Mus musculus Brf1 (Transcription factor IIIB 90 kDa subunit)

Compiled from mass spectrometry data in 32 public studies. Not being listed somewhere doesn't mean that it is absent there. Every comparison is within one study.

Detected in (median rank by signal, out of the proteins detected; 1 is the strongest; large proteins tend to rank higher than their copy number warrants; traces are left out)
* naive CD4+ T cells	rank 1900 of 3800 (1 study)
* activated CD4+ T cells	rank 2300 of 4600 (2 studies, 1900 to 2600)
* testis	rank 3600 of 9600 (2 studies, 1600 to 5500)
* blood myeloid cells	rank 2900 of 6000 (1 study)
* B cells	rank 3400 of 7500 (1 study)
* microglia	rank 3700 of 7000 (1 study)
* retina	rank 4300 of 7500 (2 studies, 3600 to 4900)
* spleen	rank 4200 of 7100 (2 studies, 3800 to 4600)
* embryo head	rank 4300 of 7400 (1 study)
* T cells	rank 4000 of 6100 (1 study)
* spermatocytes	rank 4300 of 7000 (1 study)
* anterior presomitic mesoderm	rank 4500 of 7500 (1 study)
* Th17 cells	rank 4000 of 6000 (1 study)
* somites	rank 4700 of 7500 (1 study)
* CD8+ T cells	rank 4500 of 6500 (1 study)
* cytotoxic T cells	rank 4500 of 6600 (1 study)
* colon epithelial cells	rank 4900 of 7700 (1 study)
* posterior presomitic mesoderm	rank 4800 of 7400 (1 study)
* lymph node T cells	rank 4800 of 7000 (1 study)
* blood progenitor cells	rank 5200 of 8300 (1 study)
* B16-F10 cells	rank 4900 of 7400 (1 study)
* embryonic fibroblasts	rank 5400 of 8400 (2 studies, 5300 to 5500)
* spermatogonia	rank 5100 of 7300 (1 study)

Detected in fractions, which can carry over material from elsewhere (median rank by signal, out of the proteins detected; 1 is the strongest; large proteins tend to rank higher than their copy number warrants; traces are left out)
* embryonic stem cells, chromatin	rank 2300 of 7900 (1 study)

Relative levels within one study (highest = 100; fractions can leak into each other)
* microglia 100, cultured microglia 6, BV-2 cells 4

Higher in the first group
* anti-CD40 + IL-4 (40 h) vs naive — B cells purified from lymph nodes of adult C57BL/6 mice — quantified only in CD40 + IL-4 (n=3)
* anti-IgM + anti-CD40 + IL-4 (40 h) vs naive — B cells purified from lymph nodes of adult C57BL/6 mice — quantified only in IgM + CD40 + IL-4 (n=3)
* anti-IgM + IL-4 (40 h) vs naive — B cells purified from lymph nodes of adult C57BL/6 mice — quantified only in IgM + IL-4 (n=3)
* wild-type Citrobacter rodentium infection vs uninfected — intestinal epithelial cells isolated from the colon of mice — 1.5× (n=2)

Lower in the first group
* TLR9 ligand added vs none, in Rock1 knockout B cells stimulated with anti-IgM and anti-CD40 — splenic CD23+ B cells from mice, purified and stimulated in vitro — 1.3× (n=4)
* 4 weeks vs 1 week of age — kidney of C57BL/6J mice — 2.3× (n=10)
* IgE and IL-33 vs untreated — cultured primary mouse mast cells — 1.6× (n=4)
* IL-4 and IL-33 vs untreated — cultured primary mouse mast cells — 1.8× (n=4)
* IgE, IL-4 and IL-33 vs untreated — cultured primary mouse mast cells — quantified only in untreated (n=4)
* zygotene vs leptotene spermatocytes — sorted male germ cells from mouse testis — 1.7× (n=3)

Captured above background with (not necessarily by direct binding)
* microcystin-LR beads vs empty beads, double knockout cells — microcystin-LR bead pull-downs from mouse embryonic fibroblasts — 2.5× (n=3)

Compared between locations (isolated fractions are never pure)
* nucleus vs whole cell input — mouse neural stem cells — 1.5× lower (n=4)

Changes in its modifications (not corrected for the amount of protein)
* S358 phosphorylation (Q8CFK2): pilocarpine-induced status epilepticus vs mock treatment, both 4 h after, diazepam given to both — hippocampus of adult male C57BL/6N mice — 1.5× lower (n=4)
* S358 phosphorylation (Q8CFK2): pilocarpine-induced status epilepticus vs mock treatment, both 24 h after, diazepam given to both — hippocampus of adult male C57BL/6N mice — 1.6× lower (n=4)